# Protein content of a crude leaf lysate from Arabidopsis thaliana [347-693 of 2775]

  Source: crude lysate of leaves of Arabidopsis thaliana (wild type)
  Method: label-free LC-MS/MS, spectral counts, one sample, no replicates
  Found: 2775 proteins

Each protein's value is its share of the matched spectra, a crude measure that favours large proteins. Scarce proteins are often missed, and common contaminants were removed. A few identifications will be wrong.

  GSTU5, Glutathione S-transferase U5: 0.061%
  IMPL1, Phosphatase IMPL1, chloroplastic: 0.061%
  SUS1, Sucrose synthase 1: 0.061%
  GRF8, 14-3-3-like protein G-BOX factor 14 kappa: 0.061%
  At5g48220, indole-3-glycerol-phosphate synthase: 0.061%
  IDH1, Isocitrate dehydrogenase [NAD] regulatory subunit 1, mitochondrial: 0.061%
  At3g08030, Uncharacterized protein At3g08030: 0.061%
  At4g24830, Argininosuccinate synthase, chloroplastic: 0.06%
  At2g21250, NAD(P)-linked oxidoreductase superfamily protein: 0.06%
  At5g13980, Probable alpha-mannosidase At5g13980: 0.06%
  STIC2, Nucleoid-associated protein At2g24020, chloroplastic: 0.06%
  RPL6C, Large ribosomal subunit protein eL6x: 0.06%
  GSH1, Glutamate--cysteine ligase, chloroplastic: 0.06%
  THIC, Phosphomethylpyrimidine synthase, chloroplastic: 0.059%
  psbB, Photosystem II CP47 reaction center protein: 0.059%
  RRF, Ribosome-recycling factor, chloroplastic: 0.059%
  EMB1027, Arginine--tRNA ligase, chloroplastic/mitochondrial: 0.059%
  PDH2, Pyruvate dehydrogenase E1 component subunit beta-1, mitochondrial: 0.059%
  VDE1, Violaxanthin de-epoxidase, chloroplastic: 0.059%
  GSTF6, Glutathione S-transferase F6: 0.059%
  RPL11, Large ribosomal subunit protein uL11c: 0.059%
  UGT88A1, UDP-glycosyltransferase 88A1: 0.059%
  RPS13A, Small ribosomal subunit protein uS15z: 0.058%
  At4g09670, Uncharacterized oxidoreductase At4g09670: 0.058%
  AT1G48860.1, 5-enolpyruvylshikimate-3-phosphate synthase: 0.058%
  UPP, Uracil phosphoribosyltransferase, chloroplastic: 0.058%
  APA1, Aspartic proteinase A1: 0.058%
  rps5, Small ribosomal subunit protein uS5c: 0.058%
  EMB2247, Valine--tRNA ligase, chloroplastic/mitochondrial 2: 0.058%
  KAT5, 3-ketoacyl-CoA thiolase 5, peroxisomal: 0.058%
  AIP1-2, Actin-interacting protein 1-2: 0.058%
  At5g10920, Argininosuccinate lyase, chloroplastic: 0.057%
  SBE2.1, 1,4-alpha-glucan-branching enzyme 2-1, chloroplastic/amyloplastic: 0.057%
  At3g58140, Phenylalanine--tRNA ligase, chloroplastic/mitochondrial: 0.057%
  APT1, Adenine phosphoribosyltransferase 1, chloroplastic: 0.057%
  AAE3, Oxalate--CoA ligase: 0.057%
  RPS3AA, Small ribosomal subunit protein eS1z: 0.056%
  CHLH, Magnesium-chelatase subunit ChlH, chloroplastic: 0.056%
  AVP1, Pyrophosphate-energized vacuolar membrane proton pump 1: 0.056%
  RPL5A, Large ribosomal subunit protein uL18z: 0.056%
  GRXC2, Glutaredoxin-C2: 0.056%
  CP12-2, Calvin cycle protein CP12-2, chloroplastic: 0.056%
  rps4, Small ribosomal subunit protein uS4c: 0.056%
  RAN1, GTP-binding nuclear protein Ran-1: 0.056%
  CYP18-4, Peptidyl-prolyl cis-trans isomerase CYP18-4: 0.055%
  rpl14, Large ribosomal subunit protein uL14c: 0.055%
  HISN4, Imidazole glycerol phosphate synthase hisHF, chloroplastic: 0.055%
  PU1, Pullulanase 1, chloroplastic: 0.055%
  FLA8, Fasciclin-like arabinogalactan protein 8: 0.055%
  CCT7, T-complex protein 1 subunit eta: 0.055%
  At1g04420, Aldo/keto reducatase family protein: 0.055%
  RPS13, Small ribosomal subunit protein uS13c: 0.055%
  STR1, Thiosulfate/3-mercaptopyruvate sulfurtransferase 1, mitochondrial: 0.055%
  PSAN, Photosystem I reaction center subunit N, chloroplastic: 0.055%
  rps2, Small ribosomal subunit protein uS2c: 0.055%
  PKP1, Plastidial pyruvate kinase 1, chloroplastic: 0.054%
  RPL9, Large ribosomal subunit protein bL9c: 0.054%
  CCT8, T-complex protein 1 subunit theta: 0.054%
  PMM, Phosphomannomutase: 0.054%
  At5g40450, Regulator of bulb biogenesis1: 0.053%
  AED3, Aspartyl protease AED3: 0.053%
  At5g13030, SELENOPROTEIN O: 0.053%
  PGIC, Glucose-6-phosphate isomerase, cytosolic: 0.053%
  NAD-ME1, NAD-dependent malic enzyme 1, mitochondrial: 0.053%
  VDAC3, Mitochondrial outer membrane protein porin 3: 0.053%
  PRXIIB, Peroxiredoxin-2B: 0.053%
  At3g24170, Glutathione reductase, cytosolic: 0.052%
  SSU1, 3-isopropylmalate dehydratase small subunit 1: 0.052%
  PGDH3, D-3-phosphoglycerate dehydrogenase 3, chloroplastic: 0.052%
  At2g21870, Probable ATP synthase 24 kDa subunit, mitochondrial: 0.052%
  psbC, Photosystem II CP43 reaction center protein: 0.052%
  VHA-C, V-type proton ATPase subunit C: 0.052%
  At4g31490, Coatomer subunit beta-2: 0.052%
  SFGH, S-formylglutathione hydrolase: 0.052%
  DHQS, 3-dehydroquinate synthase, chloroplastic: 0.052%
  AT5G19820.1, EMBRYO DEFECTIVE 2734, (karyopherin enabling the transport of the cytoplasmic HYL1: 0.052%
  CAP1, Cyclase-associated protein 1: 0.052%
  CDSP32, Thioredoxin-like protein CDSP32, chloroplastic: 0.052%
  LTA2, Dihydrolipoyllysine-residue acetyltransferase component 4 of pyruvate dehydrogenase complex, chloroplastic: 0.052%
  HOL1, Thiocyanate methyltransferase 1: 0.052%
  FBA3, Fructose-bisphosphate aldolase 3, chloroplastic: 0.052%
  XTH7, Probable xyloglucan endotransglucosylase/hydrolase protein 7: 0.052%
  At2g35410, Putative chloroplast RNA binding protein: 0.052%
  HEMB1, Delta-aminolevulinic acid dehydratase 1, chloroplastic: 0.051%
  At1g78830, EP1-like glycoprotein 2: 0.051%
  RPL13B, Large ribosomal subunit protein eL13z: 0.051%
  At5g14260, Uncharacterized protein At5g14260: 0.051%
  FLA2, Fasciclin-like arabinogalactan protein 2: 0.051%
  CYP37, Peptidyl-prolyl cis-trans isomerase CYP37, chloroplastic: 0.051%
  RPT1A, 26S proteasome regulatory subunit 7 homolog A: 0.051%
  UXS3, UDP-glucuronic acid decarboxylase 3: 0.051%
  RPS2C, Small ribosomal subunit protein uS5x: 0.051%
  P5CSA, Delta-1-pyrroline-5-carboxylate synthase A: 0.051%
  At5g43830, DUF3700 domain-containing protein: 0.051%
  OPR3, 12-oxophytodienoate reductase 3: 0.051%
  SBE2.2, 1,4-alpha-glucan-branching enzyme 2-2, chloroplastic/amyloplastic: 0.051%
  CCT6A, T-complex protein 1 subunit zeta 1: 0.051%
  ALAAT1, Alanine aminotransferase 1, mitochondrial: 0.051%
  At1g75040, Pathogenesis-related protein 5: 0.051%
  PRXIIF, Peroxiredoxin-2F, mitochondrial: 0.051%
  At1g67280, Probable lactoylglutathione lyase, chloroplastic: 0.051%
  ACS, Acetyl-coenzyme A synthetase, chloroplastic/glyoxysomal: 0.051%
  At5g35170, Adenylate kinase 5, chloroplastic: 0.051%
  At1g62780, Dimethylallyl, adenosine tRNA methylthiotransferase: 0.051%
  At5g14590, Isocitrate dehydrogenase [NADP], chloroplastic/mitochondrial: 0.05%
  RPL8A, Large ribosomal subunit protein uL2z: 0.05%
  AT1G17100.1, cytosolic heme (tetrapyrrole) binding protein 1, haem-binding protein 1: 0.05%
  CYS6, Cysteine proteinase inhibitor 6: 0.05%
  PNP1, Polyribonucleotide nucleotidyltransferase 1, chloroplastic: 0.05%
  CLPR3, ATP-dependent Clp protease proteolytic subunit-related protein 3, chloroplastic: 0.05%
  At3g15360, Thioredoxin M4, chloroplastic: 0.05%
  NUDT3, Nudix hydrolase 3: 0.05%
  RPL14B, Large ribosomal subunit protein eL14y: 0.05%
  RPL3A, Large ribosomal subunit protein uL3c: 0.05%
  PBA1, Proteasome subunit beta type-6: 0.05%
  GRF2, 14-3-3-like protein GF14 omega: 0.05%
  At1g70820, phosphoglucomutase (alpha-D-glucose-1,6-bisphosphate-dependent): 0.05%
  RPP0B, Large ribosomal subunit protein uL10y: 0.05%
  COR47, Dehydrin COR47: 0.049%
  CCT3, T-complex protein 1 subunit gamma: 0.049%
  RPS10A, Small ribosomal subunit protein eS10z: 0.049%
  PAP1, Probable plastid-lipid-associated protein 1, chloroplastic: 0.049%
  EMB3003, Dihydrolipoyllysine-residue acetyltransferase component 5 of pyruvate dehydrogenase complex, chloroplastic: 0.049%
  AT5G36210.1: 0.049%
  CLPP5, ATP-dependent Clp protease proteolytic subunit 5, chloroplastic: 0.049%
  LAP2, Leucine aminopeptidase 2, chloroplastic: 0.049%
  GRF9, 14-3-3-like protein GF14 mu: 0.049%
  CRT1, Calreticulin-1: 0.049%
  rpl2-A, Large ribosomal subunit protein uL2cz/uL2cy: 0.049%
  PRF2, Profilin-2: 0.049%
  LHCA3, Photosystem I chlorophyll a/b-binding protein 3-1, chloroplastic: 0.049%
  CAD4, Cinnamyl alcohol dehydrogenase 4: 0.049%
  At4g39970, Haloacid dehalogenase-like hydrolase domain-containing protein At4g39970: 0.049%
  NDPK3, Nucleoside diphosphate kinase III, chloroplastic/mitochondrial: 0.049%
  PBG1, Proteasome subunit beta type-4: 0.049%
  AT2G30200.1, EMBRYO DEFECTIVE 3147, malonyl CoA-ACP malonyltransferase: 0.049%
  At1g14810, Semialdehyde dehydrogenase family protein: 0.048%
  AT5G08570.3: 0.048%
  TSB1, Tryptophan synthase beta chain 1, chloroplastic: 0.048%
  NLP3, Omega-amidase, chloroplastic: 0.048%
  FOLD2, Bifunctional protein FolD 2: 0.048%
  HPR2, Glyoxylate/hydroxypyruvate reductase A HPR2: 0.048%
  At3g63540, Thylakoid lumenal 19 kDa protein, chloroplastic: 0.048%
  TL17, Thylakoid lumenal 17.4 kDa protein, chloroplastic: 0.048%
  RPL18C, Large ribosomal subunit protein eL18x: 0.048%
  SAM1, S-adenosylmethionine synthase 1: 0.048%
  RGP2, UDP-arabinopyranose mutase 2: 0.048%
  ALDH2C4, Aldehyde dehydrogenase family 2 member C4: 0.047%
  THRRS, Threonine--tRNA ligase, mitochondrial 1: 0.047%
  At5g11200, homolog of human UAP56 b: 0.047%
  APY5, Probable apyrase 5: 0.047%
  AT1G15140.1, FERREDOXIN-NADP(+) OXIDOREDUCTASE -LIKE: 0.047%
  IDH5, Isocitrate dehydrogenase [NAD] catalytic subunit 5, mitochondrial: 0.047%
  VEP1, 3-oxo-Delta(4,5)-steroid 5-beta-reductase: 0.047%
  At4g18810, NAD(P)-binding Rossmann-fold superfamily protein: 0.047%
  CCD4, Probable carotenoid cleavage dioxygenase 4, chloroplastic: 0.047%
  GDH3, Glycine cleavage system H protein 3, mitochondrial: 0.047%
  EDD1, Glycine--tRNA ligase, chloroplastic/mitochondrial 2: 0.047%
  AT1G15820.1, light harvesting complex photosystem II subunit 6: 0.047%
  EMB3004, Bifunctional 3-dehydroquinate dehydratase/shikimate dehydrogenase, chloroplastic: 0.047%
  MAM1, Methylthioalkylmalate synthase 1, chloroplastic: 0.047%
  PGM2, Probable 2,3-bisphosphoglycerate-independent phosphoglycerate mutase 2: 0.046%
  GSH2, Glutathione synthetase, chloroplastic: 0.046%
  ELF5A-2, Eukaryotic translation initiation factor 5A-2: 0.046%
  GGH2, Gamma-glutamyl hydrolase 2: 0.046%
  PAF1, Proteasome subunit alpha type-1-A: 0.046%
  GSL-OH, Probable 2-oxoacid dependent dioxygenase: 0.046%
  At2g21390, Coatomer subunit alpha-2: 0.046%
  CLPR1, ATP-dependent Clp protease proteolytic subunit-related protein 1, chloroplastic: 0.046%
  At2g32240, PAMP-INDUCED COILED COIL: 0.046%
  PDIL1-2, Protein disulfide isomerase-like 1-2: 0.046%
  atpE, ATP synthase epsilon chain, chloroplastic: 0.046%
  psbD, Photosystem II D2 protein: 0.046%
  MPPbeta, Probable mitochondrial-processing peptidase subunit beta, mitochondrial: 0.046%
  ACLA-3, ATP-citrate synthase alpha chain protein 3: 0.046%
  At2g21620, RESPONSIVE TO DESICCATION 2: 0.046%
  At5g27470, Serine--tRNA ligase, cytoplasmic: 0.046%
  PAP13, Probable plastid-lipid-associated protein 13, chloroplastic: 0.046%
  At4g33760, Aspartate--tRNA ligase, chloroplastic/mitochondrial: 0.046%
  At4g36195, Prolyl carboxypeptidase like protein: 0.046%
  FTRC, Ferredoxin-thioredoxin reductase catalytic chain, chloroplastic: 0.045%
  ISA3, Isoamylase 3, chloroplastic: 0.045%
  DTC, Mitochondrial dicarboxylate/tricarboxylate transporter DTC: 0.045%
  At5g39570, Uncharacterized protein At5g39570: 0.045%
  psaB, Photosystem I P700 chlorophyll a apoprotein A2: 0.045%
  RBG8, Glycine-rich RNA-binding protein 8: 0.045%
  COR15A, Protein COLD-REGULATED 15A, chloroplastic: 0.045%
  MMT1, Methionine S-methyltransferase: 0.045%
  RPN5A, 26S proteasome non-ATPase regulatory subunit 12 homolog A: 0.045%
  DJ1B, Protein DJ-1 homolog B: 0.045%
  GATB, Glutamyl-tRNA(Gln) amidotransferase subunit B, chloroplastic/mitochondrial: 0.045%
  SHM3, Serine hydroxymethyltransferase 3, chloroplastic: 0.045%
  DJ1A, Protein DJ-1 homolog A: 0.045%
  BTR1, Protein BTR1: 0.045%
  OVA3, Glutamate--tRNA ligase, chloroplastic/mitochondrial: 0.045%
  IPS1, Inositol-3-phosphate synthase isozyme 1: 0.044%
  CLPR2, ATP-dependent Clp protease proteolytic subunit-related protein 2, chloroplastic: 0.044%
  PPL1, PsbP-like protein 1, chloroplastic: 0.044%
  At5g08530, NADH dehydrogenase [ubiquinone] flavoprotein 1, mitochondrial: 0.044%
  BFRUCT4, Acid beta-fructofuranosidase 4, vacuolar: 0.044%
  GDH1, Glutamate dehydrogenase 1: 0.044%
  atpF, ATP synthase subunit b, chloroplastic: 0.044%
  RPS6A, Small ribosomal subunit protein eS6z: 0.044%
  ATS1, Glycerol-3-phosphate acyltransferase, chloroplastic: 0.044%
  PAG1, Proteasome subunit alpha type-3: 0.044%
  rps19, Small ribosomal subunit protein uS19c: 0.044%
  RPT5A, 26S proteasome regulatory subunit 6A homolog A: 0.044%
  ATX1, Copper transport protein ATX1: 0.044%
  ASN2, Asparagine synthetase [glutamine-hydrolyzing] 2: 0.044%
  ALEU, Thiol protease aleurain: 0.044%
  SPS1, Sucrose-phosphate synthase 1: 0.044%
  NIA2, Nitrate reductase [NADH] 2: 0.043%
  EMB1144, Chorismate synthase, chloroplastic: 0.043%
  CCH, Copper transport protein CCH: 0.043%
  RPS14A, Small ribosomal subunit protein uS11z: 0.043%
  At2g35040, MGS-like domain-containing protein: 0.043%
  At1g52510, (thale cress) hypothetical protein: 0.043%
  RPS9B, Small ribosomal subunit protein uS4z: 0.043%
  CXE12, Probable carboxylesterase 12: 0.043%
  IMDH1, 3-isopropylmalate dehydrogenase 1, chloroplastic: 0.043%
  SAHH2, Adenosylhomocysteinase 2: 0.043%
  RPL4, Large ribosomal subunit protein uL4c: 0.043%
  PSRP2, Small ribosomal subunit protein cS22: 0.043%
  G6PD1, Glucose-6-phosphate 1-dehydrogenase 1, chloroplastic: 0.043%
  RPN6, 26S proteasome non-ATPase regulatory subunit 11 homolog: 0.043%
  At4g34450, Coatomer subunit gamma: 0.043%
  EBP1, ERBB-3 BINDING PROTEIN 1: 0.043%
  At3g05900, Uncharacterized protein: 0.043%
  TIP1-1, Aquaporin TIP1-1: 0.043%
  GATA, Glutamyl-tRNA(Gln) amidotransferase subunit A, chloroplastic/mitochondrial: 0.042%
  TIC110, Protein TIC110, chloroplastic: 0.042%
  GAL1, Galactokinase: 0.042%
  HSP90-7, Endoplasmin homolog: 0.042%
  SPDSYN1, Spermidine synthase 1: 0.042%
  ALDH12A1, Delta-1-pyrroline-5-carboxylate dehydrogenase 12A1, mitochondrial: 0.042%
  NDPK2, Nucleoside diphosphate kinase II, chloroplastic: 0.042%
  At1g68590, Small ribosomal subunit protein cS23z: 0.042%
  At3g52300, ATP synthase subunit d, mitochondrial: 0.042%
  RPL15, Large ribosomal subunit protein uL15c: 0.042%
  AHB2, Anaerobic nitrite reductase AHB2: 0.042%
  DEGP1, Protease Do-like 1, chloroplastic: 0.041%
  PME3, Pectinesterase/pectinesterase inhibitor 3: 0.041%
  BSL1, Serine/threonine-protein phosphatase BSL1: 0.041%
  RPN7, 26S proteasome non-ATPase regulatory subunit 6 homolog: 0.041%
  AAE7, Acetate/butyrate--CoA ligase AAE7, peroxisomal: 0.041%
  RPL11A, Large ribosomal subunit protein uL5z: 0.041%
  At1g57720, Probable elongation factor 1-gamma 2: 0.041%
  At5g47840, Adenylate kinase 2, chloroplastic: 0.041%
  At3g02730, Thioredoxin F1, chloroplastic: 0.041%
  GGP1, Gamma-glutamyl peptidase 1: 0.041%
  DHS2, Phospho-2-dehydro-3-deoxyheptonate aldolase 2, chloroplastic: 0.041%
  GRF5, 14-3-3-like protein GF14 upsilon: 0.041%
  PSAF, Photosystem I reaction center subunit III, chloroplastic: 0.041%
  SOT18, Cytosolic sulfotransferase 18: 0.041%
  At5g08300, Succinate--CoA ligase [ADP-forming] subunit alpha-1, mitochondrial: 0.041%
  RPS11A, Small ribosomal subunit protein uS17z: 0.041%
  VHA-G1, V-type proton ATPase subunit G1: 0.041%
  GGR, Heterodimeric geranylgeranyl pyrophosphate synthase small subunit, chloroplastic: 0.041%
  RPN12A, 26S proteasome non-ATPase regulatory subunit 8 homolog A: 0.041%
  OMT1, Flavone 3'-O-methyltransferase 1: 0.041%
  OXP1, 5-oxoprolinase 1: 0.04%
  CAC3, Acetyl-coenzyme A carboxylase carboxyl transferase subunit alpha, chloroplastic: 0.04%
  At3g47070, Uncharacterized protein At3g47070: 0.04%
  PED1, 3-ketoacyl-CoA thiolase 2, peroxisomal: 0.04%
  RPN3A, 26S proteasome non-ATPase regulatory subunit 3 homolog A: 0.04%
  AGT2, Alanine--glyoxylate aminotransferase 2 homolog 1, mitochondrial: 0.04%
  PPC3-1.2, Probable protein phosphatase 2C 20: 0.04%
  ISPH, 4-hydroxy-3-methylbut-2-enyl diphosphate reductase, chloroplastic: 0.04%
  ASE2, Amidophosphoribosyltransferase 2, chloroplastic: 0.04%
  CCT2, T-complex protein 1 subunit beta: 0.04%
  SDR1, (+)-neomenthol dehydrogenase: 0.04%
  STR16, Thiosulfate sulfurtransferase 16, chloroplastic: 0.04%
  MP3, Probable steroid-binding protein 3: 0.04%
  RPL32A, Large ribosomal subunit protein eL32z: 0.04%
  UGT78D1, Flavonol-3-O-rhamnosyltransferase: 0.04%
  PAE2, Proteasome subunit alpha type-5-B: 0.04%
  RPL28A, Large ribosomal subunit protein eL28z: 0.04%
  ABCI6, ABC transporter I family member 6, chloroplastic: 0.04%
  HISN1B, ATP phosphoribosyltransferase 2, chloroplastic: 0.04%
  CPN10-2, 10 kDa chaperonin 2, chloroplastic: 0.04%
  At5g22620, Probable 2-carboxy-D-arabinitol-1-phosphatase: 0.04%
  HSP70-9, Heat shock 70 kDa protein 9, mitochondrial: 0.04%
  MPPalpha1, Probable mitochondrial-processing peptidase subunit alpha-1, mitochondrial: 0.039%
  TSN2, Ribonuclease TUDOR 2: 0.039%
  GDI1, Guanosine nucleotide diphosphate dissociation inhibitor 1: 0.039%
  GSTU17, Glutathione S-transferase U17: 0.039%
  HS1, Stress-response A/B barrel domain-containing protein HS1: 0.039%
  SAL1, 3'(2'),5'-bisphosphate nucleotidase 1: 0.039%
  FTSZ2-1, Cell division protein FtsZ homolog 2-1, chloroplastic: 0.039%
  At1g21440, At1g21440: 0.039%
  PSAT2, Phosphoserine aminotransferase 2, chloroplastic: 0.039%
  ALS, Acetolactate synthase, chloroplastic: 0.039%
  RPL17A, Large ribosomal subunit protein uL22z: 0.039%
  AMI1, Amidase 1: 0.039%
  UGT89C1, Flavonol 7-O-rhamnosyltransferase: 0.039%
  At1g12230, transaldolase: 0.039%
  MSRB2, Peptide methionine sulfoxide reductase B2, chloroplastic: 0.039%
  At2g05830, Methylthioribose-1-phosphate isomerase: 0.039%
  PYRB, Aspartate carbamoyltransferase, chloroplastic: 0.039%
  At5g55070, Dihydrolipoyllysine-residue succinyltransferase component of 2-oxoglutarate dehydrogenase complex 1, mitochondrial: 0.039%
  GSA1, Glutamate-1-semialdehyde 2,1-aminomutase 1, chloroplastic: 0.039%
  CAD7, Cinnamyl alcohol dehydrogenase 7: 0.039%
  At1g18070, T10F20.8 protein: 0.039%
  CHLM, Magnesium protoporphyrin IX methyltransferase, chloroplastic: 0.039%
  RPL24, Large ribosomal subunit protein uL24c: 0.038%
  RANBP1A, Ran-binding protein 1 homolog a: 0.038%
  ASPG1, Protein ASPARTIC PROTEASE IN GUARD CELL 1: 0.038%
  FFC, Signal recognition particle subunit SRP54, chloroplastic: 0.038%
  AT4G12290.1, Copper Amine Oxidase: 0.038%
  ACX1, Peroxisomal acyl-coenzyme A oxidase 1: 0.038%
  FKBP62, Peptidyl-prolyl cis-trans isomerase FKBP62: 0.038%
  GSTU13, Glutathione S-transferase U13: 0.038%
  MPT3, Mitochondrial phosphate carrier protein 3, mitochondrial: 0.038%
  THF1, Protein THYLAKOID FORMATION 1, chloroplastic: 0.038%
  CCT4, T-complex protein 1 subunit delta: 0.038%
  PTAC16, Protein PLASTID TRANSCRIPTIONALLY ACTIVE 16, chloroplastic: 0.038%
  DCD, Bifunctional D-cysteine desulfhydrase/1-aminocyclopropane-1-carboxylate deaminase, mitochondrial: 0.038%
  BCAT3, Branched-chain-amino-acid aminotransferase 3, chloroplastic: 0.038%
  RPS16A, Small ribosomal subunit protein uS9z: 0.038%
  RPS19A, Small ribosomal subunit protein eS19z: 0.038%
  ACCT2, Acetyl-CoA acetyltransferase 2: 0.038%
  HISN8, Histidinol dehydrogenase, chloroplastic: 0.038%
  AT5G13420.1, Glc-hypersensitive mutant 2, transaldolase 2: 0.037%
  At2g33210, Chaperonin CPN60-like 1, mitochondrial: 0.037%
  TOC159, Translocase of chloroplast 159, chloroplastic: 0.037%
  petA, Cytochrome f: 0.037%
  SBT1.7, Subtilisin-like protease SBT1.7: 0.037%
  At4g13360, 3-hydroxyisobutyryl-CoA hydrolase-like protein 3, mitochondrial: 0.037%
  CCT1, T-complex protein 1 subunit alpha: 0.037%
  TRX5, Thioredoxin H5: 0.037%
  At5g35970, AT5G35970 protein: 0.037%
  GPX6, Probable phospholipid hydroperoxide glutathione peroxidase 6, mitochondrial: 0.037%
  PORC, Protochlorophyllide reductase C, chloroplastic: 0.037%
  GSTL2, Glutathione S-transferase L2, chloroplastic: 0.037%
  ADK2, Adenosine kinase 2: 0.037%
  At4g29670, Thioredoxin-like 2-2, chloroplastic: 0.036%
  RIDA, Reactive Intermediate Deaminase A, chloroplastic: 0.036%
  P23-1, Co-chaperone protein p23-1: 0.036%
  RPL27AB, Large ribosomal subunit protein uL15y: 0.036%
  psaA, Photosystem I P700 chlorophyll a apoprotein A1: 0.036%
  DEGP2, Protease Do-like 2, chloroplastic: 0.036%
  PP2AA3, Serine/threonine-protein phosphatase 2A 65 kDa regulatory subunit A gamma isoform: 0.036%
  ACC1, Acetyl-CoA carboxylase 1: 0.036%
  RPS15AA, Small ribosomal subunit protein uS8z/uS8w: 0.036%
  At1g80480, plastid transcriptionally active 17: 0.036%
  At5g66420, AT5g66420/K1F13_7: 0.036%
  psaC, Photosystem I iron-sulfur center: 0.036%